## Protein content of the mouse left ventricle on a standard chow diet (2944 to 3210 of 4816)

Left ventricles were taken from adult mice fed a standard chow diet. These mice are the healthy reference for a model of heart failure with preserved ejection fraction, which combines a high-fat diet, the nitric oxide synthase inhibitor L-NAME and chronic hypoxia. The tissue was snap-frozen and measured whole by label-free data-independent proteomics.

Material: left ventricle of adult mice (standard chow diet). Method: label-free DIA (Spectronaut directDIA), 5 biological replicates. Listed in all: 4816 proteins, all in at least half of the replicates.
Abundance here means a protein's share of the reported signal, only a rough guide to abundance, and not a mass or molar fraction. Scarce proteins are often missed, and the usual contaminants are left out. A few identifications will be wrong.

| gene | name | abundance (ppm) |
| --- | --- | --- |
| Txndc9 | Thioredoxin domain-containing protein 9 | 5.3 |
| Pip4p2 | Type 2 phosphatidylinositol 4,5-bisphosphate 4-phosphatase | 5.3 |
| Filip1 | Filamin-A-interacting protein 1 | 5.2 |
| Stx4 | Syntaxin-4 | 5.2 |
| Prkca | Protein kinase C | 5.2 |
| Alpk3 | Alpha-protein kinase 3 | 5.2 |
| Pzp | Pregnancy zone protein | 5.2 |
| Fermt3 | Fermitin family homolog 3 | 5.2 |
| Spcs1 | Signal peptidase complex subunit 1 | 5.2 |
| Ube2z | Ubiquitin-conjugating enzyme E2 Z | 5.2 |
| Rab8a | Ras-related protein Rab-8A | 5.2 |
| Igkv5-39 | Immunoglobulin kappa variable 5-39 | 5.2 |
| Eif1ax | Eukaryotic translation initiation factor 1A, X-chromosomal | 5.2 |
| Rbm8a | RNA-binding protein 8A | 5.2 |
| Wars2 | Tryptophan--tRNA ligase, mitochondrial | 5.2 |
| Shank3 | SH3 and multiple ankyrin repeat domains protein 3 | 5.2 |
| Cad | Multifunctional protein CAD | 5.1 |
| Tbl2 | Transducin beta-like protein 2 | 5.1 |
| Spart | Spartin | 5.1 |
| Vasp | Vasodilator-stimulated phosphoprotein | 5.1 |
| Myl7 | Myosin regulatory light chain 2, atrial isoform | 5.1 |
| Gdpd1 | Lysophospholipase D GDPD1 | 5.1 |
| Ces1c | Carboxylesterase 1C | 5.1 |
| Btnl9 | Butyrophilin-like protein 9 | 5.1 |
| Cdc37l1 | Hsp90 co-chaperone Cdc37-like 1 | 5.1 |
| Rwdd4 | RWD domain-containing protein 4 | 5.1 |
| Kpna6 | Importin subunit alpha-7 | 5.1 |
| Eif2b2 | Translation initiation factor eIF2B subunit beta | 5.1 |
| Psmb8 | Proteasome subunit beta type-8 | 5.1 |
| Eps15 | Epidermal growth factor receptor substrate 15 | 5.1 |
| Rbm25 | RNA-binding protein 25 | 5.1 |
| Acss2 | Propionate--CoA ligase | 5.1 |
| G6pdx | Glucose-6-phosphate 1-dehydrogenase X | 5 |
| Ccdc93 | Coiled-coil domain-containing protein 93 | 5 |
| Slc25a24 | Mitochondrial adenyl nucleotide antiporter SLC25A24 | 5 |
| Myof | Myoferlin | 5 |
| Rcn1 | Reticulocalbin-1 | 5 |
| Grwd1 | Glutamate-rich WD repeat-containing protein 1 | 5 |
| Fkbp9 | Peptidyl-prolyl cis-trans isomerase FKBP9 | 5 |
| Gclc | Glutamate--cysteine ligase catalytic subunit | 5 |
| Synj1 | Synaptojanin-1 | 5 |
| Atl2 | Atlastin-2 | 5 |
| Mcu | Calcium uniporter protein, mitochondrial | 5 |
| Ubr3 | E3 ubiquitin-protein ligase UBR3 | 5 |
| Gpaa1 | GPI-anchor transamidase component GPAA1 | 5 |
| Selenoo | Protein adenylyltransferase SelO, mitochondrial | 5 |
| Jam2 | Junctional adhesion molecule B | 5 |
| Erg | Transcriptional regulator ERG | 5 |
| Cyp2d22 | Cytochrome P450 | 5 |
| Serpina6 | Corticosteroid-binding globulin | 5 |
| Epb42 | Protein 4.2 | 5 |
| Srrm2 | Serine/arginine repetitive matrix protein 2 | 5 |
| Naa20 | N-alpha-acetyltransferase 20 | 5 |
| Plcg1 | 1-phosphatidylinositol 4,5-bisphosphate phosphodiesterase gamma-1 | 5 |
| Snw1 | SNW domain-containing protein 1 | 5 |
| Ppp1r3d | Protein phosphatase 1 regulatory subunit | 5 |
| Chtop | Chromatin target of PRMT1 protein | 5 |
| Ppp2r5d | Serine/threonine-protein phosphatase 2A 56 kDa regulatory subunit | 5 |
| Drg2 | Developmentally-regulated GTP-binding protein 2 | 5 |
| Arid1a | AT-rich interactive domain-containing protein 1A | 5 |
| Tnfaip1 | BTB/POZ domain-containing adapter for CUL3-mediated RhoA degradation protein 2 | 5 |
| Mrps11 | Small ribosomal subunit protein uS11m | 4.9 |
| Cxadr | Coxsackievirus and adenovirus receptor homolog | 4.9 |
| Stx8 | Syntaxin-8 | 4.9 |
| Cirbp | Cold-inducible RNA-binding protein | 4.9 |
| D17h6s53e | Uncharacterized protein C6orf47 homolog | 4.9 |
| Eral1 | GTPase Era, mitochondrial | 4.9 |
| Abcb6 | ATP-binding cassette sub-family B member 6 | 4.9 |
| Emilin2 | EMILIN-2 | 4.9 |
| Sdhaf3 | Succinate dehydrogenase assembly factor 3, mitochondrial | 4.9 |
| Ddx21 | Nucleolar RNA helicase 2 | 4.9 |
| Ptk2 | Focal adhesion kinase 1 | 4.9 |
| Scrib | Protein scribble homolog | 4.9 |
| Hspa14 | Heat shock 70 kDa protein 14 | 4.9 |
| Itsn1 | Intersectin-1 | 4.9 |
| Spcs3 | Signal peptidase complex subunit 3 | 4.9 |
| Slc25a29 | Mitochondrial basic amino acids transporter | 4.9 |
| Rab8b | Ras-related protein Rab-8B | 4.9 |
| Tspan9 | Tetraspanin-9 | 4.9 |
| Rcn2 | Reticulocalbin-2 | 4.9 |
| Nudcd2 | NudC domain containing 2 | 4.9 |
| Map2k3 | Dual specificity mitogen-activated protein kinase kinase 3 | 4.9 |
| Cog5 | Conserved oligomeric Golgi complex subunit 5 | 4.9 |
| Pex11b | Peroxisomal membrane protein 11B | 4.9 |
| Dhx30 | ATP-dependent RNA helicase DHX30 | 4.9 |
| Mogs | Mannosyl-oligosaccharide glucosidase | 4.8 |
| Ssr3 | Translocon-associated protein subunit gamma | 4.8 |
| Rab24 | Ras-related protein Rab-24 | 4.8 |
| Lipt1 | Lipoyl amidotransferase LIPT1, mitochondrial | 4.8 |
| Hbq1b | Globin d1 | 4.8 |
| Gnpda1 | Glucosamine-6-phosphate deaminase 1 | 4.8 |
| Sec23b | Protein transport protein Sec23B | 4.8 |
| Ppip5k1 | Inositol hexakisphosphate and diphosphoinositol-pentakisphosphate kinase 1 | 4.8 |
| Thoc2 | THO complex subunit 2 | 4.8 |
| Naa35 | N-alpha-acetyltransferase 35, NatC auxiliary subunit | 4.8 |
| Rnf123 | E3 ubiquitin-protein ligase RNF123 | 4.8 |
| Dennd10 | DENN domain-containing protein 10 | 4.8 |
| Pdcl3 | Phosducin-like protein 3 | 4.8 |
| Bag5 | BAG family molecular chaperone regulator 5 | 4.8 |
| Mrps17 | Small ribosomal subunit protein uS17m | 4.8 |
| Slc12a2 | Solute carrier family 12, member 2 | 4.8 |
| Yif1b | Protein YIF1B | 4.8 |
| Fbn2 | Fibrillin-2 | 4.8 |
| Twsg1 | Twisted gastrulation protein homolog 1 | 4.7 |
| Sp100 | Nuclear antigen Sp100 | 4.7 |
| Sirpa | Tyrosine-protein phosphatase non-receptor type substrate 1 | 4.7 |
| Lman2l | VIP36-like protein | 4.7 |
| Mybbp1a | Myb-binding protein 1A | 4.7 |
| Rab22a | Ras-related protein Rab-22A | 4.7 |
| Lrch1 | Leucine-rich repeat and calponin homology domain-containing protein 1 | 4.7 |
| Creb1 | Cyclic AMP-responsive element-binding protein 1 | 4.7 |
| Lipe | Hormone-sensitive lipase | 4.7 |
| Pltp | Phospholipid transfer protein | 4.7 |
| Hnrnpll | Heterogeneous nuclear ribonucleoprotein L-like | 4.7 |
| Ube2f | NEDD8-conjugating enzyme UBE2F | 4.7 |
| Dennd4c | DENN domain-containing protein 4C | 4.7 |
| Srsf6 | Serine/arginine-rich splicing factor 6 | 4.7 |
| Gucy1b1 | Guanylate cyclase soluble subunit beta-1 | 4.7 |
| Fmod | Fibromodulin | 4.7 |
| Setd3 | Actin-histidine N-methyltransferase | 4.7 |
| Vcan | Versican core protein | 4.7 |
| Nfib | Nuclear factor 1 B-type | 4.7 |
| Scamp2 | Secretory carrier-associated membrane protein 2 | 4.7 |
| Clasp2 | CLIP-associating protein 2 | 4.7 |
| Ei24 | Etoposide-induced protein 2.4 | 4.6 |
| Pithd1 | PITH domain-containing protein 1 | 4.6 |
| Foxred1 | FAD-dependent oxidoreductase domain-containing protein 1 | 4.6 |
| Ccar1 | Cell division cycle and apoptosis regulator protein 1 | 4.6 |
| Prkar2b | cAMP-dependent protein kinase type II-beta regulatory subunit | 4.6 |
| Odr4 | Protein odr-4 homolog | 4.6 |
| Eri3 | ERI1 exoribonuclease 3 | 4.6 |
| Pigs | GPI-anchor transamidase component PIGS | 4.6 |
| Babam1 | BRISC and BRCA1-A complex member 1 | 4.6 |
| Commd9 | COMM domain-containing protein 9 | 4.6 |
| Samd4a | Protein Smaug homolog 1 | 4.6 |
| Txnip | Thioredoxin-interacting protein | 4.6 |
| Naa25 | N-alpha-acetyltransferase 25, NatB auxiliary subunit | 4.6 |
| Gng2 | Guanine nucleotide-binding protein G(I)/G(S)/G(O) subunit gamma-2 | 4.6 |
| Stxbp3 | Syntaxin-binding protein 3 | 4.6 |
| Optn | Optineurin | 4.6 |
| C8g | Complement component C8 gamma chain | 4.6 |
| Trabd | TraB domain-containing protein | 4.6 |
| Prune2 | Protein prune homolog 2 | 4.6 |
| Arvcf | Splicing regulator ARVCF | 4.6 |
| Ttc7b | Tetratricopeptide repeat protein 7B | 4.6 |
| Git2 | GIT ArfGAP 2 | 4.6 |
| Vamp3 | Vesicle-associated membrane protein 3 | 4.6 |
| Smpd1 | Sphingomyelin phosphodiesterase | 4.6 |
| Ablim3 | Actin-binding LIM protein 3 | 4.6 |
| Trappc1 | Trafficking protein particle complex subunit 1 | 4.6 |
| Rbpms2 | RNA-binding protein with multiple splicing 2 | 4.5 |
| Crbn | Protein cereblon | 4.5 |
| Nckap1 | Nck-associated protein 1 | 4.5 |
| Cfh | Complement factor H | 4.5 |
| Osbpl1a | Oxysterol-binding protein-related protein 1 | 4.5 |
| Ggt5 | Glutathione hydrolase 5 proenzyme | 4.5 |
| Cdc42bpb | Serine/threonine-protein kinase MRCK beta | 4.5 |
| Mrpl42 | Large ribosomal subunit protein mL42 | 4.5 |
| Mief1 | Mitochondrial dynamics protein MID51 | 4.5 |
| Selenof | Selenoprotein F | 4.5 |
| Tapbp | Tapasin | 4.5 |
| Usp39 | Ubiquitin carboxyl-terminal hydrolase 39 | 4.5 |
| Septin4 | Septin-4 | 4.5 |
| M6pr | Cation-dependent mannose-6-phosphate receptor | 4.5 |
| Stmn1 | Stathmin | 4.5 |
| Adcy6 | Adenylate cyclase type 6 | 4.5 |
| Ranbp2 | E3 SUMO-protein ligase RanBP2 | 4.5 |
| Dtymk | Thymidylate kinase | 4.5 |
| Pir | Pirin | 4.5 |
| Agt | Angiotensinogen | 4.5 |
| Abhd5 | 1-acylglycerol-3-phosphate O-acyltransferase ABHD5 | 4.5 |
| Mmrn2 | Multimerin-2 | 4.5 |
| Rangap1 | Ran GTPase-activating protein 1 | 4.5 |
| Mta2 | Metastasis-associated protein MTA2 | 4.5 |
| Snx18 | Sorting nexin | 4.5 |
| Mul1 | Mitochondrial ubiquitin ligase activator of NFKB 1 | 4.5 |
| Ist1 | IST1 homolog | 4.5 |
| Fbln1 | Fibulin-1 | 4.5 |
| Borcs5 | BLOC-1-related complex subunit 5 | 4.4 |
| Sephs2 | Selenide, water dikinase 2 | 4.4 |
| Erc1 | ELKS/RAB6-interacting/CAST family member 1 | 4.4 |
| Swap70 | Switch-associated protein 70 | 4.4 |
| Agfg1 | Arf-GAP domain and FG repeat-containing protein 1 | 4.4 |
| Ythdf3 | YTH domain-containing family protein 3 | 4.4 |
| Babam2 | BRISC and BRCA1-A complex member 2 | 4.4 |
| F9 | Coagulation factor IX | 4.4 |
| Rragd/Rragc | Ras-related GTP-binding protein D | 4.4 |
| Serinc1 | Serine incorporator 1 | 4.4 |
| Slc12a4 | Solute carrier family 12 member 4 | 4.4 |
| Cdnf | Cerebral dopamine neurotrophic factor | 4.4 |
| Tnfaip8 | Tumor necrosis factor alpha-induced protein 8 | 4.4 |
| Lmnb2 | Lamin-B2 | 4.4 |
| C8a | Complement component C8 alpha chain | 4.4 |
| Wdr37 | WD repeat-containing protein 37 | 4.4 |
| Prelid2 | PRELI domain-containing protein 2 | 4.4 |
| Acot11 | Acyl-coenzyme A thioesterase 11 | 4.4 |
| Mcfd2 | Multiple coagulation factor deficiency protein 2 homolog | 4.4 |
| Pcdh1 | Protocadherin 1 | 4.4 |
| Slc25a10 | Mitochondrial dicarboxylate carrier | 4.4 |
| Ankh | Mineralization regulator ANKH | 4.4 |
| Enpep | Glutamyl aminopeptidase | 4.4 |
| Dnajc8 | DnaJ homolog subfamily C member 8 | 4.4 |
| Igkv12-44 | Immunoglobulin kappa variable 12-44 | 4.4 |
| Atp8a1 | Phospholipid-transporting ATPase IA | 4.4 |
| Serpinf1 | Pigment epithelium-derived factor | 4.4 |
| Snrpb/Snrpn | Small nuclear ribonucleoprotein-associated protein B | 4.4 |
| Alkbh7 | Alpha-ketoglutarate-dependent dioxygenase alkB homolog 7, mitochondrial | 4.4 |
| Pip4k2c | Phosphatidylinositol 5-phosphate 4-kinase type-2 gamma | 4.4 |
| Pbdc1 | Protein PBDC1 | 4.4 |
| Mtg1 | Mitochondrial ribosome-associated GTPase 1 | 4.4 |
| Bloc1s1 | Biogenesis of lysosome-related organelles complex 1 subunit 1 | 4.4 |
| Ap3d1 | AP-3 complex subunit delta-1 | 4.4 |
| Colgalt1 | Procollagen galactosyltransferase 1 | 4.4 |
| Srsf11 | Serine and arginine-rich splicing factor 11 | 4.4 |
| Akt2 | RAC-beta serine/threonine-protein kinase | 4.4 |
| Ngly1 | Peptide-N(4)-(N-acetyl-beta-glucosaminyl)asparagine amidase | 4.3 |
| Rufy3 | Protein RUFY3 | 4.3 |
| Pip4k2b | Phosphatidylinositol 5-phosphate 4-kinase type-2 beta | 4.3 |
| Ogfod1 | Prolyl 3-hydroxylase OGFOD1 | 4.3 |
| Hikeshi | Protein Hikeshi | 4.3 |
| Igfbp7 | Insulin-like growth factor-binding protein 7 | 4.3 |
| Cpsf6 | Cleavage and polyadenylation specificity factor subunit 6 | 4.3 |
| Hip1 | Huntingtin-interacting protein 1 | 4.3 |
| Nudt5 | ADP-sugar pyrophosphatase | 4.3 |
| Vps35 | Vacuolar protein sorting-associated protein 35 | 4.3 |
| C8b | Complement component C8 beta chain | 4.3 |
| Snap47 | Synaptosomal-associated protein 47 | 4.3 |
| Rap2b | Ras-related protein Rap-2b | 4.3 |
| Pkia | cAMP-dependent protein kinase inhibitor alpha | 4.3 |
| Trappc4 | Trafficking protein particle complex subunit 4 | 4.3 |
| Agpat1 | 1-acyl-sn-glycerol-3-phosphate acyltransferase alpha | 4.3 |
| Rbbp4 | Histone-binding protein RBBP4 | 4.3 |
| Art4 | Ecto-ADP-ribosyltransferase 4 | 4.3 |
| Acsm5 | Acyl-coenzyme A synthetase ACSM5, mitochondrial | 4.3 |
| Fam114a2 | Protein FAM114A2 | 4.3 |
| Arfgap1 | ADP-ribosylation factor GTPase-activating protein 1 | 4.3 |
| Eif2b3 | Translation initiation factor eIF2B subunit gamma | 4.3 |
| Bax | BCL2-associated X protein | 4.2 |
| Plekha2 | Pleckstrin homology domain-containing family A member 2 | 4.2 |
| Matr3 | Matrin-3 | 4.2 |
| Mrpl35 | Large ribosomal subunit protein bL35m | 4.2 |
| TCAIM | T-cell activation inhibitor, mitochondrial | 4.2 |
| Rcc2 | Protein RCC2 | 4.2 |
| Sbk2 | Serine/threonine-protein kinase SBK2 | 4.2 |
| Glrx2 | Glutaredoxin-2, mitochondrial | 4.2 |
| Pdxdc1 | Pyridoxal-dependent decarboxylase domain-containing protein 1 | 4.2 |
| Selenop | Selenoprotein P | 4.2 |
| Oxsm | 3-oxoacyl-[acyl-carrier-protein] synthase, mitochondrial | 4.2 |
| Pde6d | Retinal rod rhodopsin-sensitive cGMP 3',5'-cyclic phosphodiesterase subunit delta | 4.2 |
| Retn | Resistin | 4.2 |
| Tubg1 | Tubulin gamma-1 chain | 4.2 |
| Rbm20 | RNA-binding protein 20 | 4.2 |
| Gipc1 | PDZ domain-containing protein GIPC1 | 4.2 |
| Osgep | N(6)-L-threonylcarbamoyladenine synthase | 4.2 |
| Stk38 | Serine/threonine-protein kinase 38 | 4.2 |
| Caskin2 | Caskin-2 | 4.2 |
| Arfip1 | Arfaptin-1 | 4.2 |
| Snrnp200 | U5 small nuclear ribonucleoprotein 200 kDa helicase | 4.2 |
| Tafazzin | Tafazzin | 4.2 |
| Drap1 | Dr1-associated corepressor | 4.2 |
| Nup35 | Nucleoporin NUP35 | 4.2 |
| Ptgfrn | Prostaglandin F2 receptor negative regulator | 4.2 |
| Mpp1 | 55 kDa erythrocyte membrane protein | 4.2 |
| Fkbp10 | Peptidyl-prolyl cis-trans isomerase FKBP10 | 4.2 |
| Ltbp1 | Latent-transforming growth factor beta-binding protein 1 | 4.2 |
| Ccny | Cyclin-Y | 4.2 |
| Usp9y | Ubiquitin carboxyl-terminal hydrolase 9Y | 4.2 |